Human colorectal tumors compared with matched adjacent normal colon tissue (1 to 222 of 1110)

Resected colorectal tumors from untreated patients were compared with normal tissue taken next to each tumor from the same patient. Both were lysed in detergent buffer and measured by label-free shotgun proteomics, so each tumor is compared against its own patient's non-cancerous colon.

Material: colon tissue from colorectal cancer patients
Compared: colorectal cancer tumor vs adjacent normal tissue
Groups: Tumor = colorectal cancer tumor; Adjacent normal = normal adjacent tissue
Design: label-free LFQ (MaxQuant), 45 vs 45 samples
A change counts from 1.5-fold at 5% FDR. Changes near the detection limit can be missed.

Of 4965 proteins tested, 504 were higher and 606 lower in “Tumor” than in “Adjacent normal”.

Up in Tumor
DEFA3/DEFA1 [P59666]: 15×; OLFM4 [Q6UX06]: 8.2×; CAMP [P49913]: 7.2×; ELANE [P08246]: 7.2×; SERPINB5 [P36952]: 6.2×; LTF [P02788]: 6×; MKI67 [P46013]: 5.8×; PRTN3 [P24158]: 5.5×; LCN2 [P80188]: 5.4×; CEACAM6 [P40199]: 5.2×; MPO [P05164]: 5.1×; MMP9 [P14780]: 5.1×; KPNA2 [P52292]: 5×; S100A12 [P80511]: 4.3×; TFF1 [P04155]: 4.3×; TOP2A [P11388]: 4.3×; DDX27 [Q96GQ7]: 4.1×.
SMC4 [Q9NTJ3]: 4.1×; CEBPZ [Q03701]: 4.1×; VSNL1 [P62760]: 4.1×; RRM1 [P23921]: 4×; TOMM34 [Q15785]: 4×; ALDOB [P05062]: 4×; TCOF1 [Q13428]: 4×; NUP153 [P49790]: 4×; DDX24 [Q9GZR7]: 3.9×; WDR12 [Q9GZL7]: 3.9×; XPO5 [Q9HAV4]: 3.9×; S100P [P25815]: 3.9×; POLR1A [O95602]: 3.8×; MNDA [P41218]: 3.7×; LARP1 [Q6PKG0]: 3.7×; YBX3 [P16989]: 3.7×; FKBP10 [Q96AY3]: 3.6×.
GTPBP4 [Q9BZE4]: 3.6×; UBAP2L [Q14157]: 3.6×; S100A9 [P06702]: 3.5×; AZU1 [P20160]: 3.5×; HMGA1 [P17096]: 3.5×; WDR43 [Q15061]: 3.5×; BYSL [Q13895]: 3.4×; DMBT1 [Q9UGM3]: 3.4×; PHF6 [Q8IWS0]: 3.4×; BAZ1B [Q9UIG0]: 3.4×; UHRF1 [Q96T88]: 3.4×; PUS7 [Q96PZ0]: 3.4×; WDR3 [Q9UNX4]: 3.4×; DNAAF5 [Q86Y56]: 3.4×; LTBP1 [Q14766]: 3.3×; PYCR1 [P32322]: 3.3×; PLOD2 [O00469]: 3.3×.
FTSJ3 [Q8IY81]: 3.3×; PXDN [Q92626]: 3.3×; LAD1 [O00515]: 3.2×; IGFBP7 [Q16270]: 3.2×; TBL3 [Q12788]: 3.2×; LYAR [Q9NX58]: 3.1×; SMC2 [O95347]: 3.1×; S100A8 [P05109]: 3.1×; SRRM2 [Q9UQ35]: 3×; DDX49 [Q9Y6V7]: 3×; HEATR1 [Q9H583]: 3×; NOC3L [Q8WTT2]: 3×; COL12A1 [Q99715]: 2.9×; SEC16A [O15027]: 2.9×; SBNO1 [A3KN83]: 2.9×; IPO4 [Q8TEX9]: 2.9×; NOC4L [Q9BVI4]: 2.9×.
ZYX [Q15942]: 2.9×; MXRA5 [Q9NR99]: 2.9×; DDX21 [Q9NR30]: 2.9×; ITGAM [P11215]: 2.9×; PDCD11 [Q14690]: 2.8×; PSAT1 [Q9Y617]: 2.8×; WRNIP1 [Q96S55]: 2.8×; PRRC2C [Q9Y520]: 2.8×; UTP14A [Q9BVJ6]: 2.8×; LMO7 [Q8WWI1]: 2.8×; MGAT5 [Q09328]: 2.8×; NOP2 [P46087]: 2.8×; DNMT1 [P26358]: 2.7×; IFITM3 [Q01628]: 2.7×; LYZ [P61626]: 2.7×; UTP20 [O75691]: 2.7×; NUDCD1 [Q96RS6]: 2.7×.
SMAP [O00193]: 2.7×; NCAPD2 [Q15021]: 2.7×; MSH6 [P52701]: 2.6×; NOL11 [Q9H8H0]: 2.6×; NOL6 [Q9H6R4]: 2.6×; UTP4 [Q969X6]: 2.6×; ACSL4 [O60488]: 2.6×; JPT1 [Q9UK76]: 2.6×; BCLAF1 [Q9NYF8]: 2.6×; GNL3 [Q9BVP2]: 2.5×; CDV3 [Q9UKY7]: 2.5×; ASNS [P08243]: 2.5×; PLCG1 [P19174]: 2.5×; MCM4 [P33991]: 2.5×; IRF2BP2 [Q7Z5L9]: 2.5×; DDX56 [Q9NY93]: 2.4×; RNF114 [Q9Y508]: 2.4×.
BRIX1 [Q8TDN6]: 2.4×; IMPDH1 [P20839]: 2.4×; TUBA1C [Q9BQE3]: 2.4×; RPF2 [Q9H7B2]: 2.4×; PYCR2 [Q96C36]: 2.4×; SERPINH1 [P50454]: 2.4×; ATXN2L [Q8WWM7]: 2.4×; DNTTIP2 [Q5QJE6]: 2.4×; MCM2 [P49736]: 2.4×.

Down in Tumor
OGN [P20774]: 50×; PRELP [P51888]: 20×; CHGA [P10645]: 17×; TNXB [P22105]: 16×; ASPN [Q9BXN1]: 14×; SYNM [O15061]: 13×; PRPH [P41219]: 13×; CLCA1 [A8K7I4]: 13×; NCAM1 [P13591]: 13×; GCG [P01275]: 10×; CPA3 [P15088]: 10×; SCGN [O76038]: 9.6×; UGT2B17 [O75795]: 9.3×; HSPB6 [O14558]: 9.3×; ZG16 [O60844]: 9.1×; ADH1B [P00325]: 9×; PCK1 [P35558]: 8.9×; DMD [P11532]: 8.6×; COL14A1 [Q05707]: 8.5×; SLC26A3 [P40879]: 8.4×; DES [P17661]: 8.2×; SLC26A2 [P50443]: 7.5×; DCN [P07585]: 7.3×; ADH1C [P00326]: 7.1×; PGM5 [Q15124]: 6.6×; MFAP5 [Q13361]: 6.6×; LUM [P51884]: 6.2×.
L1CAM [P32004]: 6.1×; CRYAB [P02511]: 6.1×; AOC3 [Q16853]: 6×; F13A1 [P00488]: 6×; CMA1 [P23946]: 5.9×; GPT [P24298]: 5.8×; FABP4 [P15090]: 5.8×; CALB2 [P22676]: 5.4×; FOLR2 [P14207]: 5.3×; S100B [P04271]: 5.2×; PLIN4 [Q96Q06]: 5.2×; CEACAM7 [Q14002]: 5.2×; HPGDS [O60760]: 4.9×; ITLN1 [Q8WWA0]: 4.9×; SLC4A4 [Q9Y6R1]: 4.9×; UGT2A3 [Q6UWM9]: 4.7×; LAMB2 [P55268]: 4.6×; OLFML1 [Q6UWY5]: 4.6×; APCS [P02743]: 4.5×; TPSAB1/TPSB2 [Q15661]: 4.4×; CA4 [P22748]: 4.3×; ABI3BP [Q7Z7G0]: 4.3×; CA2 [P00918]: 4.2×; DHRS11 [Q6UWP2]: 4.2×; GNAO1 [P09471]: 4.2×; ABCA8 [O94911]: 4.1×; PADI2 [Q9Y2J8]: 4×.
PCSK1N [Q9UHG2]: 4×; CKB [P12277]: 3.9×; UCHL1 [P09936]: 3.9×; COL1A2 [P08123]: 3.9×; SORBS2 [O94875]: 3.9×; MRC1 [P22897]: 3.8×; FABP1 [P07148]: 3.7×; HSD11B2 [P80365]: 3.7×; COL1A1 [P02452]: 3.7×; MAOB [P27338]: 3.7×; SMPDL3A [Q92484]: 3.6×; NIBAN1 [Q9BZQ8]: 3.6×; FCGBP [Q9Y6R7]: 3.6×; MYH11 [P35749]: 3.6×; UGT1A6 [P19224]: 3.5×; FUCA1 [P04066]: 3.5×; AKAP12 [Q02952]: 3.4×; LGALS2 [P05162]: 3.4×; CLCA4 [Q14CN2]: 3.4×; ACTG2 [P63267]: 3.3×; CA1 [P00915]: 3.3×; BCAM [P50895]: 3.3×; PLCD1 [P51178]: 3.2×; B3GALT5 [Q9Y2C3]: 3.2×; CA12 [O43570]: 3.2×; MOGAT2 [Q3SYC2]: 3.1×; DPT [Q07507]: 3.1×.
SPON1 [Q9HCB6]: 3.1×; COL6A2 [P12110]: 3.1×; ACADS [P16219]: 3×; FLNC [Q14315]: 3×; SCIN [Q9Y6U3]: 3×; CELA2A [P08217]: 3×; HPGD [P15428]: 3×; NMES1 [Q9C002]: 3×; MAOA [P21397]: 2.9×; NXPE1 [Q8N323]: 2.9×; DTNA [Q9Y4J8]: 2.9×; ALDH1A1 [P00352]: 2.9×; EHD2 [Q9NZN4]: 2.9×; CAP2 [P40123]: 2.9×; CD163L1 [Q9NR16]: 2.9×; HMGCS2 [P54868]: 2.9×; VWA5B2 [Q8N398]: 2.9×; STAB1 [Q9NY15]: 2.9×; MUC2 [Q02817]: 2.9×; AKR1B10 [O60218]: 2.8×; COL6A1 [P12109]: 2.8×; MATN2 [O00339]: 2.8×; GLIPR2 [Q9H4G4]: 2.8×; CPB1 [P15086]: 2.8×; ENTPD5 [O75356]: 2.7×; CFD [P00746]: 2.7×; CAVIN2 [O95810]: 2.7×.
MYLK [Q15746]: 2.7×; SULT1A1 [P50225]: 2.7×; MAP1B [P46821]: 2.7×.

Tumors show higher levels of neutrophil granule proteins (defensins, neutrophil elastase, myeloperoxidase, lactotransferrin, cathelicidin) and of proliferation markers such as Ki-67 and topoisomerase 2-alpha, while OLFM4, a stem-cell-associated protein, and CEACAM6 also rise. Lower in tumors are stromal proteoglycans (mimecan, prolargin, asporin, decorin, lumican), smooth-muscle proteins (desmin, synemin, dystrophin), enteroendocrine chromogranin-A and pro-glucagon, and differentiated epithelial products such as CLCA1, ZG16 and the chloride exchanger SLC26A3. Much of this difference reflects tissue composition, with adjacent samples including more muscle wall and stroma and tumors carrying infiltrating neutrophils, rather than changes within a single cell type.